## fadA – 3-ketoacyl-CoA thiolase FadA, Escherichia coli [P21151]

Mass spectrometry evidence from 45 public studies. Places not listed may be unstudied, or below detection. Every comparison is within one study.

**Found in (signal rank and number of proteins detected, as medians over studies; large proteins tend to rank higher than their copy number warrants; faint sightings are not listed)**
  cultured cells; #780 of 1900 (36 studies, middle half 520 to 1200)
  biofilm; #860 of 2100 (2 studies, 420 to 1300)
  cultured cells (Escherichia coli with Piromyces finnis); #820 of 1600 (1 study)
  adhered cells; #720 of 1000 (1 study)
  cultured cells (Escherichia coli with Escherichia virus T7); #1600 of 2700 (1 study)

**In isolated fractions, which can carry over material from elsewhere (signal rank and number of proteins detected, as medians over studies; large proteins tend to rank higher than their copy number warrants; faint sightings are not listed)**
  cultured cells, soluble high molecular weight fraction; #260 of 1800 (1 study)

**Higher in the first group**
  ssrA deletion vs wild type, both with pMW118 vector, in Escherichia coli BW25113 cultures carrying the pMW118 vector: 1.6x (n=3)
  carbon starvation (4 h in M9 salts without carbon) vs exponential growth in LB, in Escherichia coli K-12 cultures grown in LB: 12x (n=2)
  relA spoT double mutant vs wild type, in Escherichia coli MG1655 cultures grown to mid-log phase: 4.5x (n=3)
  evolved K4Me1 vs K4e parental strain, during mevalonate production, in engineered formatotrophic Escherichia coli K4 strains carrying the mevalonate pathway plasmid: 1.9x (n=4)
  evolved K4Me2 vs K4e parental strain, during mevalonate production, in engineered formatotrophic Escherichia coli K4 strains carrying the mevalonate pathway plasmid: 1.6x (n=4)
  K4M* strain vs K4e parental strain, in engineered formatotrophic Escherichia coli K4 strains: 3.5x (n=3)
  evolved K4Me1 vs K4e parental strain, in engineered formatotrophic Escherichia coli K4 strains: 7.1x (n=3)
  evolved K4Me2 vs K4e parental strain, in engineered formatotrophic Escherichia coli K4 strains: 9.3x (n=3)
  tolC ybjP double deletion vs wild type, exponential phase, in Escherichia coli BW25113 cells grown in Mueller Hinton broth, exponential phase: 1.6x (n=3)
  tolC ybjP double deletion vs wild type, stationary phase, in Escherichia coli BW25113 cells grown in Mueller Hinton broth, stationary phase: 2.2x (n=3)

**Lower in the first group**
  pta mutant vs wild type, in Escherichia coli cells: 3.1x (n=3)
  90 min outgrowth vs stationary phase (0 min), in Escherichia coli K-12 cells growing in LB: 3.9x (n=2)
  sdsR deletion vs wild type, in Escherichia coli K-12 MG1655 cells grown in Gutnick minimal medium and nitrogen-starved for 24 h: 1.9x (n=3)
  nitroxoline-resistant mutant M1 vs wild type, in Escherichia coli ATCC 25922 grown to early stationary phase in Mueller-Hinton broth: 2.5x (n=4)
  nitroxoline-resistant mutant M7 vs wild type, in Escherichia coli ATCC 25922 grown to early stationary phase in Mueller-Hinton broth: 1.6x (n=4)
  strain LY177 vs strain BW25113, both in glucose, in Escherichia coli cells grown in M9 minimal medium: 1.7x (n=3)
  glucose plus casamino acids vs glucose only, strain LY177, in Escherichia coli cells grown in M9 minimal medium: 2.2x (n=3)